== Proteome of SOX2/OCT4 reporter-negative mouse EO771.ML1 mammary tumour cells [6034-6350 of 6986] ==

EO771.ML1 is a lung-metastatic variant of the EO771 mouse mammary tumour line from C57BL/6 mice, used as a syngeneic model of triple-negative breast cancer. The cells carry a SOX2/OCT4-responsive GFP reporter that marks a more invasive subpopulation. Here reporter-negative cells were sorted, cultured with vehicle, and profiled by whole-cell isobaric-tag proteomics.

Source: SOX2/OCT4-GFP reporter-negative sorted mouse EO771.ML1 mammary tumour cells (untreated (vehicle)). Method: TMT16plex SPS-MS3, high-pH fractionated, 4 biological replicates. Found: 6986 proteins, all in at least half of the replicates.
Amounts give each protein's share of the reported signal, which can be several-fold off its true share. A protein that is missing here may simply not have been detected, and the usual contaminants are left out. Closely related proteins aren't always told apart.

Bfar: 17 ppm; Nagpa: 17 ppm; Rest: 17 ppm; Nbeal2: 17 ppm; Faim: 17 ppm; 5031439G07Rik: 17 ppm; Cxcl1: 17 ppm; Aldh6a1: 17 ppm; Ccdc59: 17 ppm; Dap: 17 ppm; Clmp: 17 ppm; Sh3bgrl3: 17 ppm; Mxra7: 17 ppm; Plekhh3: 17 ppm; Malsu1: 17 ppm; Mff: 17 ppm; Tmem50a: 17 ppm.
Ddr1: 17 ppm; Znrf3: 17 ppm; Rbpms: 17 ppm; Mgst3: 17 ppm; Kat6b: 17 ppm; Sccpdh: 17 ppm; Vps13d: 17 ppm; Rgs3: 17 ppm; Slc30a7: 17 ppm; Castor1: 17 ppm; Angel2: 17 ppm; Gpn3: 17 ppm; B3galt6: 17 ppm; L3mbtl3: 17 ppm; Lgals7: 17 ppm; Cda: 17 ppm; Mkrn1: 17 ppm.
Map3k3: 17 ppm; Tgfbrap1: 17 ppm; Trappc5: 17 ppm; Ube2t: 17 ppm; Ndufb4: 17 ppm; Slc52a2: 17 ppm; Med30: 16 ppm; Pnpla2: 16 ppm; Ppp2r3c: 16 ppm; Rnf185: 16 ppm; BC017647: 16 ppm; Slc4a2: 16 ppm; Med19: 16 ppm; Mblac2: 16 ppm; Atg16l2: 16 ppm; Med26: 16 ppm; Dip2a: 16 ppm.
Zbp1: 16 ppm; Phf8: 16 ppm; Mif4gd: 16 ppm; Akr1b7: 16 ppm; Kdm2b: 16 ppm; Tmem254a: 16 ppm; Bad: 16 ppm; Rexo1: 16 ppm; Apcdd1: 16 ppm; Cwf19l2: 16 ppm; Ciao2a: 16 ppm; Col7a1: 16 ppm; D8Ertd738e: 16 ppm; Surf4: 16 ppm; Gpat3: 16 ppm; Enthd2: 16 ppm; Dram2: 16 ppm.
Tbx15: 16 ppm; Card19: 16 ppm; Pax6: 16 ppm; Golt1b: 16 ppm; Stx17: 16 ppm; Slc30a6: 16 ppm; Tmem126b: 16 ppm; Ptpn9: 16 ppm; Pkd2: 16 ppm; Bloc1s4: 16 ppm; Ttpal: 16 ppm; H2-DMb2: 16 ppm; Camkk2: 16 ppm; Ap5z1: 16 ppm; Ksr1: 16 ppm; 1700066M21Rik: 16 ppm; Znf511: 16 ppm.
Map3k20: 16 ppm; Cyb5r4: 16 ppm; Zfpl1: 16 ppm; Znf260: 16 ppm; Gps2: 16 ppm; Mmtag2: 16 ppm; Gramd1b: 16 ppm; 4933427D14Rik: 16 ppm; Pacs2: 15 ppm; Arrdc3: 15 ppm; Yipf4: 15 ppm; Traf3ip2: 15 ppm; Eif4ebp2: 15 ppm; Abhd11: 15 ppm; Cdc25c: 15 ppm; Nubpl: 15 ppm; Ap5s1: 15 ppm.
Kptn: 15 ppm; Abca2: 15 ppm; Nfatc1: 15 ppm; Zfp280b: 15 ppm; 1300018J18Rik: 15 ppm; Arpp19: 15 ppm; Kbtbd4: 15 ppm; Atf1: 15 ppm; Naglu: 15 ppm; Stx16: 15 ppm; Stau2: 15 ppm; Whr1: 15 ppm; Sigmar1: 15 ppm; Uckl1: 15 ppm; Arpc1a: 15 ppm; Ankrd13c: 15 ppm; Alkbh1: 15 ppm.
Ubald1: 15 ppm; Tnfrsf22: 15 ppm; Banf1: 15 ppm; Vamp4: 15 ppm; Pef1: 15 ppm; Il1r1: 15 ppm; Nudt16: 15 ppm; Rps27l: 15 ppm; Cdipt: 15 ppm; Smim7: 15 ppm; Decr2: 15 ppm; Lrch4: 15 ppm; Agap2: 15 ppm; Rbm45: 15 ppm; AW209491: 15 ppm; Tagln3: 15 ppm; Ppp2r3a: 15 ppm.
Wrap53: 15 ppm; Nfkbiz: 15 ppm; Igsf8: 15 ppm; Kdm4b: 15 ppm; Aplf: 15 ppm; Jag1: 15 ppm; Kctd9: 15 ppm; Gpn2: 15 ppm; Numbl: 15 ppm; Rhod: 15 ppm; Aebp2: 15 ppm; Ubash3b: 15 ppm; Sprtn: 15 ppm; C6EQG6 (ASL1/Ifi205 fusion protein): 15 ppm; Ssh2: 15 ppm; Rnf181: 15 ppm; Fam133b: 15 ppm.
Cox5a: 15 ppm; Ttn: 15 ppm; Get1: 15 ppm; Alg6: 15 ppm; Abcb6: 15 ppm; Vmp1: 15 ppm; Med28: 14 ppm; Cab39l: 14 ppm; Lyst: 14 ppm; Mzt2: 14 ppm; Jdp2: 14 ppm; Enpp1: 14 ppm; Sco1: 14 ppm; Ube2e3: 14 ppm; Trex1: 14 ppm; Tubb2b: 14 ppm; Tbc1d17: 14 ppm.
Anapc10: 14 ppm; Cct6b: 14 ppm; Apc: 14 ppm; Elf1: 14 ppm; Samd1: 14 ppm; Lin37: 14 ppm; Clk1: 14 ppm; Mlf1ip: 14 ppm; Derl1: 14 ppm; Hmgn1: 14 ppm; Stk39: 14 ppm; Tbpl1: 14 ppm; Tbc1d23: 14 ppm; Tmem106a: 14 ppm; Lrrc58: 14 ppm; Atf2: 14 ppm; Coprs: 14 ppm.
Dlx1: 14 ppm; Atp5sl: 14 ppm; Brwd1: 14 ppm; Epn1: 14 ppm; Tab2: 14 ppm; Rpe: 14 ppm; Pbx2: 14 ppm; Gpr89: 14 ppm; Zfand2b: 14 ppm; Ppp6r2: 14 ppm; Chst14: 14 ppm; Ptdss1: 14 ppm; Resf1: 14 ppm; Pign: 14 ppm; Mitd1: 14 ppm; Ereg: 14 ppm; Dennd1a: 14 ppm.
Gbp5: 14 ppm; Coa6: 14 ppm; Ift122: 14 ppm; Bltp1: 14 ppm; Nopchap1: 14 ppm; Evc2: 14 ppm; Asb3: 14 ppm; AU019823: 14 ppm; Phlpp1: 14 ppm; Cars2: 14 ppm; Ankrd54: 14 ppm; Rad54l: 14 ppm; Snip1: 14 ppm; Nubp2: 14 ppm; Slc25a17: 14 ppm; Thap11: 14 ppm; Nf2: 13 ppm.
Arhgap11a: 13 ppm; Traf6: 13 ppm; Cldnd1: 13 ppm; Rbm18: 13 ppm; Dvl1: 13 ppm; Ube2l6: 13 ppm; Agpat2: 13 ppm; Mcoln1: 13 ppm; Dnajb9: 13 ppm; Shb: 13 ppm; Fv1: 13 ppm; Cebpg: 13 ppm; Uba7: 13 ppm; Olfm1: 13 ppm; Bmpr1a: 13 ppm; Tgtp2: 13 ppm; Khnyn: 13 ppm.
Gprc5a: 13 ppm; Snx7: 13 ppm; Rhox4c: 13 ppm; Crip2: 13 ppm; Sap30l: 13 ppm; Fbxo28: 13 ppm; Katnbl1: 13 ppm; Arfip2: 13 ppm; Epm2aip1: 13 ppm; Rp2: 13 ppm; Chchd1: 13 ppm; Lgmn: 13 ppm; Sec61b: 13 ppm; Tnfaip3: 13 ppm; Rxra: 13 ppm; Znf668: 13 ppm; Snrpf: 13 ppm.
Asxl1: 13 ppm; Romo1: 13 ppm; Klf5: 13 ppm; Acot8: 13 ppm; Anapc16: 13 ppm; Ubn1: 13 ppm; Acy3: 13 ppm; Tgfb1: 13 ppm; Rab7l1: 13 ppm; H1f0: 13 ppm; Hyls1: 13 ppm; 4933434E20Rik: 13 ppm; Mau2: 13 ppm; Dusp7: 13 ppm; Naf1: 13 ppm; Dcaf11: 13 ppm; Tspan3: 13 ppm.
Alg9: 13 ppm; Ptpmt1: 13 ppm; Tubgcp5: 13 ppm; Znf706: 13 ppm; Phrf1: 13 ppm; Fam126a: 13 ppm; Trim34a: 13 ppm; Dph3: 13 ppm; B230219D22Rik: 13 ppm; Natd1: 13 ppm; Lrrc14: 13 ppm; Tmem67: 13 ppm; Sppl3: 13 ppm; Rusc2: 13 ppm; Cyth4: 12 ppm; Sdr39u1: 12 ppm; Bbc3: 12 ppm.
Mboat7: 12 ppm; Tsc22d2: 12 ppm; Phf20l1: 12 ppm; Tbc1d20: 12 ppm; Sike1: 12 ppm; Cyb561: 12 ppm; Dnah17: 12 ppm; Mrnip: 12 ppm; Sil1: 12 ppm; Gtpbp3: 12 ppm; Areg: 12 ppm; Ankrd49: 12 ppm; Dclre1c: 12 ppm; Cenpb: 12 ppm; Zfp865: 12 ppm; Foxp4: 12 ppm; Pcbd2: 12 ppm.
Galns: 12 ppm; Gm4737: 12 ppm; Map4k1: 12 ppm; Gm14410: 12 ppm; Firrm: 12 ppm; Thap4: 12 ppm; Atp2b3: 12 ppm; Setd5: 12 ppm; Cox7a2l: 12 ppm; Prkx: 12 ppm; Cdc20: 12 ppm.